**Saccharomyces cerevisiae EFB1 (Elongation factor 1-beta)**

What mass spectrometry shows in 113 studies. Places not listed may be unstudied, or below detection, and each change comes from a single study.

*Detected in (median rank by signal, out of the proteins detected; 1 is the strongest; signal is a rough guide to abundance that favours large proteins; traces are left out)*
- colonies | no. 64 of 2500 (1 study)
- cultured cells | no. 100 of 2700 (96 studies, middle half 62 to 190)
- yeast bread (Triticum aestivum with Saccharomyces cerevisiae) | no. 150 of 1400 (1 study)
- meiotic cells | no. 210 of 2600 (1 study)

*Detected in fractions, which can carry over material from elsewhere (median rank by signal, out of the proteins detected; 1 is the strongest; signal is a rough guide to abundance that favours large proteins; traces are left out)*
- cultured cells, nucleus | no. 22 of 3300 (1 study)
- cultured cells, cytosol | no. 52 of 2600 (1 study)
- cultured cells, 6,000 g pellet | no. 91 of 4000 (1 study)
- cultured cells, 12,000 g pellet | no. 100 of 3600 (1 study)
- cultured cells, 3,000 g pellet | no. 120 of 3900 (1 study)
- cultured cells, 1,000 g pellet | no. 130 of 3900 (1 study)
- cultured cells, 24,000 g pellet | no. 120 of 3400 (1 study)
- cultured cells, soluble fraction | no. 100 of 2200 (4 studies, 29 to 280)
- cultured cells, 78,000 g pellet | no. 140 of 2800 (1 study)
- cultured cells, insoluble fraction | no. 160 of 3000 (2 studies, 130 to 190)
- cultured cells, monosome fraction F1 | no. 94 of 1000 (1 study)
- cultured cells, polysome fraction F2 (disomes) | no. 94 of 920 (1 study)
- cultured cells, polysome fraction F3 | no. 100 of 840 (1 study)
- cultured cells, size-exclusion fraction 6 (high molecular weight) | no. 90 of 580 (1 study)
- cultured cells, size-exclusion fraction 5 (high molecular weight) | no. 93 of 610 (1 study)
- cultured cells, heavy polysome fraction F5 | no. 110 of 680 (1 study)
- cultured cells, polysome fraction F4 | no. 120 of 810 (1 study)
- cultured cells, vacuoles | no. 280 of 2000 (2 studies, 280 to 290)
- cultured cells, mitochondria | no. 450 of 2900 (4 studies, 150 to 530)
- cultured cells, chromatin | no. 530 of 4000 (1 study)

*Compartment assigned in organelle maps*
- cytosol | yeast cells

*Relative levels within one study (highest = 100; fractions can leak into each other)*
- fractions of cultured cells: whole 100, crude membranes 22, ER membranes, Rtn1 immunoisolation 17, carbonate-washed membranes 10
- fractions of cultured cells: 50 kDa filter retentate 100, 100 kDa filter retentate 66, 30 kDa filter retentate 25
- fractions of cultured cells: cytosol 100, 3,000 g pellet 42, 6,000 g pellet 38, 1,000 g pellet 38, down to 78,000 g pellet 31

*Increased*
- 42 °C for 60 min vs 25 °C, Hsf1-depleted Msn2/4-deleted cells, in Saccharomyces cerevisiae cells: 1.9× (n=3)
- Hsf1 depletion with Msn2/Msn4 deletion vs wild type, at 42 °C for 60 min, in Saccharomyces cerevisiae cells: 2.6× (n=3)
- Hsf1 depletion with Msn2/Msn4 deletion vs control strain, at 42 °C for 30 min, in Saccharomyces cerevisiae anchor-away strain cells: 2× (n=3)

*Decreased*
- tunicamycin (4 h) vs untreated, in wild-type Saccharomyces cerevisiae cells grown in SCD medium: 1.7× (n=4)
- 37 °C for 30 min then recovery at 25 °C vs 25 °C, in soluble fraction of Saccharomyces cerevisiae cultures: 2× (n=3)

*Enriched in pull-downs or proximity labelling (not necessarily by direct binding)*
- FLAG-tagged Jlp2 pull-down vs HA-tagged Jlp2 control, in anti-FLAG pull-downs from Saccharomyces cerevisiae cells: 7.3× (n=4)
- Aim11-HA pull-down vs empty vector, in anti-HA immunoprecipitates from isolated mitochondria of Saccharomyces cerevisiae: quantified only in Aim11-HA (n=2)

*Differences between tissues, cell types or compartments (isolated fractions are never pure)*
- Elo3-isolated ER membranes vs whole cell lysate, in Saccharomyces cerevisiae cells expressing Elo3 bait grown in SCD complete medium: 29× lower (n=3)
- Rtn1-isolated ER membranes vs whole cell lysate, in Saccharomyces cerevisiae cells expressing Rtn1 bait grown in SCD complete medium: 18× lower (n=3)

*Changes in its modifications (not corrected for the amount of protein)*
- S49 phosphorylation (P32471): nitrogen starvation vs exponential growth, wild type, in Saccharomyces cerevisiae wild-type cells grown in synthetic dextrose complete medium: 1.5× higher (n=6)
- S86 phosphorylation (P32471): starvation vs exponential growth, in Saccharomyces cerevisiae BY4741 cells: 2.4× lower (n=2)